**Proteins labelled by FEA3-TurboID versus non-transgenic controls in maize shoot apices**

Shoot apices with their surrounding immature leaves were taken from two-week-old maize plants expressing FASCIATED EAR3 (FEA3) fused to TurboID, and from non-transgenic plants. Both were soaked in biotin for two hours. FEA3 is a leucine-rich repeat receptor-like protein in the CLAVATA pathway that restrains meristem growth. TurboID biotinylates proteins close to its fusion partner, and these were captured on streptavidin beads; the non-transgenic samples show what the beads pick up without any TurboID.

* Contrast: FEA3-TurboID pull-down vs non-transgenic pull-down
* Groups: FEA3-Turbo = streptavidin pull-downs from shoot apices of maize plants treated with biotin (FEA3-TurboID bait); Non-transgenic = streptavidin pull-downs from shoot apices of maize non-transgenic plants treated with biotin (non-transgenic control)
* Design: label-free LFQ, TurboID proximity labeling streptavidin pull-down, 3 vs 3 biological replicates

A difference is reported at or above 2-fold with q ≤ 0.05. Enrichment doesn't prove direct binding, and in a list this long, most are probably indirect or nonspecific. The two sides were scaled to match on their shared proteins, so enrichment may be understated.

Of 1846 proteins compared, 146 were enriched.

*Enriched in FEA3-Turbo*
gene,protein_name,fold_change,replicates_agreeing,q
LOC100502175,Putative manganese-transporting ATPase PDR2,310-fold,3/3,3e-07
ZEAMMB73_Zm00001d048703,Benzoxazinone synthesis4,44-fold,3/3,3e-07
ZEAMMB73_Zm00001d051600,Protein CROWDED NUCLEI 1,30-fold,3/3,3e-07
ESMT1,Methyltransferase,26-fold,3/3,3e-07
LOC100192647,Methyltransferase,23-fold,3/3,3e-06
LOC100381735,C2 calcium/lipid-binding plant phosphoribosyltransferase family protein,9.9-fold,3/3,8e-05
glossy8,B-keto acyl reductase,9.7-fold,3/3,1e-05
LOC100216960,Branched-chain-amino-acid aminotransferase 5 chloroplastic,8.4-fold,3/3,1e-05
LOC100279272,Protein kinase domain-containing protein,6.7-fold,3/3,0.01
LOC100273873,Calcium-dependent lipid-binding (CaLB domain) plant phosphoribosyltransferase family protein,6.5-fold,3/3,3e-06
LOC100217189,Reticulon-like protein,5.2-fold,3/3,0.002
LOC100191539,Cytochrome P450 98A3,4.2-fold,3/3,0.002
LOC100192699,dolichyl-diphosphooligosaccharide--protein glycotransferase,3.7-fold,3/3,0.002
LOC100273712,aldehyde oxygenase (deformylating),3.7-fold,3/3,0.0007
LOC103652726,Benzoxazinone synthesis5,3.7-fold,3/3,0.0002
LOC100280363,MSP domain-containing protein,3.5-fold,3/3,0.0003
LOC100382688,SEC12-like protein 1,3.5-fold,3/3,0.002
ZEAMMB73_Zm00001d012420,Heat shock 70 kDa protein,3.5-fold,3/3,0.0007
LOC100217082,Nitrate regulatory gene2 protein,3.3-fold,3/3,0.003
A0A804QHG8,3-oxo-5-alpha-steroid 4-dehydrogenase C-terminal domain-containing protein,3.3-fold,3/3,0.0001
ZEAMMB73_Zm00001d028687,Calcium pump2,3.1-fold,3/3,0.0007
LOC100284823,Patatin,3.1-fold,3/3,0.0004
PLS1,1-acyl-sn-glycerol-3-phosphate acyltransferase PLS1,2.7-fold,3/3,0.004
PIN1a,Auxin efflux carrier component,2.6-fold,3/3,0.002
Ann6,Annexin,2.5-fold,3/3,0.02
ZEAMMB73_Zm00001d027904,3-ketoacyl-CoA synthase,2.4-fold,3/3,0.0007
LOC100283417,peptidylprolyl isomerase,2.4-fold,3/3,0.008
LOC100502231,Plasma membrane ATPase,2.4-fold,3/3,0.001
ZEAMMB73_Zm00001d005200,40S ribosomal protein S12,2.3-fold,3/3,0.004
ZEAMMB73_Zm00001d028262,Nuclear pore complex protein NUP155,2.3-fold,3/3,0.0005
LOC100384394,EH domain-containing protein 1,2.3-fold,3/3,0.02
LOC100285961,T-complex protein 1 subunit gamma,2.3-fold,3/3,0.001
LOC100217123,dolichyl-diphosphooligosaccharide--protein glycotransferase,2.3-fold,3/3,0.0009
ZEAMMB73_Zm00001d031749,Glutamate decarboxylase,2.2-fold,3/3,0.008
GAPC2,"Glyceraldehyde-3-phosphate dehydrogenase 2, cytosolic",2.2-fold,3/3,0.004
ZEAMMB73_Zm00001d003016,Phenylalanine ammonia-lyase,2.2-fold,3/3,0.004
LOC100282815,UspA domain-containing protein,2.1-fold,3/3,0.04
pco097024a,Cell division control protein 48 homolog D,2.1-fold,3/3,0.03
LOC100280624,dihydrolipoyllysine-residue succinyltransferase,2.1-fold,3/3,0.002
LOC103638381,"Formate dehydrogenase, mitochondrial",2.1-fold,3/3,0.001
ZEAMMB73_Zm00001d007215,26S proteasome regulatory subunit 4 homolog A,2.1-fold,3/3,0.002
LOC100193036,Tim44-like domain-containing protein,2.1-fold,3/3,0.006
LOC541810,Coatomer subunit delta,2.1-fold,3/3,0.001
LOC100383550,Uncharacterized protein,2-fold,3/3,0.006
ZEAMMB73_Zm00001d046790,Pentatricopeptide repeat-containing protein,2-fold,3/3,0.004
LON2,"Lon protease homolog, mitochondrial",2-fold,3/3,0.001
LOC100272721,Arginase 1 mitochondrial,2-fold,3/3,0.03

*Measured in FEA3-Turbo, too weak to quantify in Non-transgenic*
gene,name,replicates_detected
LOC100279182,GPI inositol-deacylase,3/3
LOC103631960,Outer envelope protein 61,3/3
LOC103635679,Manganese-transporting ATPase PDR2,3/3
LOC100280382,Transcription factor 25,3/3
A0A804NR77,60S ribosomal protein L34,3/3
LOC103638323,LYST-interacting protein 5-like protein,3/3
LOC100502253,cysteine dioxygenase,3/3
LOC100276474,LYST-interacting protein 5-like protein,3/3
LOC100277419,Protein DJ-1 homolog B,3/3
LOC100279033,Transmembrane protein 209,3/3
fea3,Piriformospora indica-insensitive protein 2,3/3
A0A804LQE4,TMEM205-like domain-containing protein,3/3
ZEAMMB73_Zm00001d041963,Cytochrome b5,3/3
ZEAMMB73_Zm00001d012966,Actin-depolymerizing factor 10,3/3
LOC100193080,peptidylprolyl isomerase,3/3
LOC100277402,High affinity cationic amino acid transporter 1,3/3
ZEAMMB73_Zm00001d007810,40S ribosomal protein S15,3/3
LOC100283947,Calnexin,3/3
LOC100279397,Cytochrome b5 heme-binding domain-containing protein,3/3
LOC100275558,Protein KAKU4,3/3
LOC103653730,3-ketoacyl reductase GL8B,3/3
ZEAMMB73_Zm00001d013566,Transmembrane protein,3/3
LOC100284105,Reticulon-like protein,3/3
ZEAMMB73_Zm00001d042189,Potassium transporter,3/3
ZEAMMB73_Zm00001d047443,ER membrane protein complex subunit 4,3/3
LOC100279080,Putative integral membrane protein conserved region (DUF2404),3/3
LOC103646096,BEACH domain-containing protein C2,3/3
rpl2-A,Large ribosomal subunit protein uL2cz/uL2cy,3/3
ZEAMMB73_Zm00001d012275,Histone H3,3/3
ZEAMMB73_Zm00001d010639,Endoplasmic reticulum vesicle transporter protein,3/3
ZEAMMB73_Zm00001d037220,HVA22-like protein,3/3
ZEAMMB73_Zm00001d018781,Reticulon-like protein,3/3
ZEAMMB73_Zm00001d039341,Ethylene insensitive 2,3/3
LOC100276301,Lunapark zinc ribbon domain-containing protein,3/3
LOC100283840,peptidyl-tRNA hydrolase,3/3
LOC100216683,NAD(P)-binding domain-containing protein,3/3
ZEAMMB73_Zm00001d027385,2-oxoglutarate (2OG) and Fe(II)-dependent oxygenase superfamily protein,3/3
LOC100277246,Myosin heavy chain-related,3/3
LOC100216739,Putative cellulose synthase-like family protein,3/3
LOC103645943,Myosin heavy chain-related protein,3/3
ZEAMMB73_Zm00001d044527,Uncharacterized protein,3/3
ZEAMMB73_Zm00001d040629,Lysophospholipid acyltransferase LPEAT1,3/3
LOC100193115,L-ornithine N5-acetyltransferase NATA1,3/3
LOC103652724,Benzoxazinone synthesis3,3/3
ZEAMMB73_Zm00001d011081,Cytochrome b5,3/3
LOC100125658,BADH-like protein,3/3
ZEAMMB73_Zm00001d026632,Stem-specific protein TSJT1,3/3
FL1,Protein FLOURY 1,3/3
ZEAMMB73_Zm00001d014435,D-xylose-proton symporter-like 1,3/3
ZEAMMB73_Zm00001d014625,Cell Division Protein AAA ATPase family,3/3
A0A804Q017,Reticulon-like protein,3/3
LOC103637341,Protein ROOT HAIR DEFECTIVE 3 homolog,3/3
LOC103639163,Nardilysin-like,3/3
LOC103641404,Methyl-CpG-binding domain-containing protein 8,3/3
LOC100284326,Mitochondrial import inner membrane translocase subunit Tim17/Tim22/Tim23 family protein,3/3
LOC100281789,3-ketoacyl-CoA synthase,3/3
ZEAMMB73_Zm00001d015121,ADP-ribosylation factor B1B,3/3
ZEAMMB73_Zm00001d011786,Cytochrome b5,3/3
LOC100280205,DNAJ heat shock N-terminal domain-containing protein,3/3
LOC100192840,CRAL-TRIO domain-containing protein,3/3
ZEAMMB73_Zm00001d008932,SEC13 protein isoform 1,3/3
A0A804N7I2,Uridine 5'-monophosphate synthase,3/3
LOC100192631,Benzoxazinone synthesis2,3/3
ZEAMMB73_Zm00001d002275,ABC transporter C family member 2,3/3
ZEAMMB73_Zm00001d002012,Protein KAKU4,3/3
LOC100272299,Uncharacterized protein,3/3
LOC100285117,peptidylprolyl isomerase,3/3
LOC100272547,DDRGK domain-containing protein 1,3/3
LOC100101528,starch synthase,3/3
ZEAMMB73_Zm00001d040190,Hydroxyproline-rich glycoprotein family protein,3/3
LOC100282096,Translation initiation factor IF2/IF5 domain-containing protein,3/3
A0A804QRI5,Potassium channel,3/3
ZEAMMB73_Zm00001d044250,Carbamoyl-phosphate synthase large chain chloroplastic,3/3
LOC100382567,Sec1 family domain-containing protein MIP3,3/3
ZEAMMB73_Zm00001d040748,Binding,3/3
LOC542251,Dehydrin COR410,3/3
LOC100285573,Hexose transporter,3/3
LOC100280362,AB hydrolase-1 domain-containing protein,3/3
ZEAMMB73_Zm00001d012710,Calcyclin-binding protein,3/3
LOC100284977,Arsenical pump-driving ATPase,3/3
LOC100502172,Uncharacterized protein,3/3
LOC541614,Squalene synthase,3/3
LOC103644387,"1,3-beta-glucan synthase",3/3
ZEAMMB73_Zm00001d049540,Putative NAC domain transcription factor superfamily protein,3/3
LOC103648286,Phosphatidylinositol 345-trisphosphate 3-phosphatase and protein-tyrosine-phosphatase PTEN2A,3/3
LOC100382068,SEC1 family transport protein SLY1,3/3
LOC100283381,SUN domain-containing protein,3/3
LOC100282255,TOM1-like protein 2,3/3
LOC100282970,Putative alcohol dehydrogenase superfamily protein,3/3
LOC103649588,EF-hand domain-containing protein,3/3
ZEAMMB73_Zm00001d014330,"RAB, member of RAS oncogene family-like 3",3/3
LOC606417,Thioredoxin domain-containing protein,3/3
ZEAMMB73_Zm00001d033554,Succinate dehydrogenase12,3/3
LOC100283594,Sec20 family protein,3/3
ZEAMMB73_Zm00001d010413,ER membrane protein complex subunit 1,3/3
O81482,Eukaryotic translation initiation factor isoform 4E-2,3/3
ZEAMMB73_Zm00001d016640,Ribonuclease,3/3
ZEAMMB73_Zm00001d038123,Putative DUF21 domain-containing protein,3/3
LOC100192506,IAA-alanine resistance protein 1,3/3

Many enriched proteins belong to the endoplasmic reticulum and secretory pathway, including a reticulon, a SEC12-like protein, an oligosaccharyltransferase subunit, cytochrome b5 and cytochrome P450s such as the benzoxazinone biosynthesis enzymes BX2, BX4 and BX5. FEA3 itself was detected only in the bait samples. The comparison is against plants with no TurboID, so proteins that any membrane-anchored TurboID would label are counted here too, not only specific FEA3 neighbours.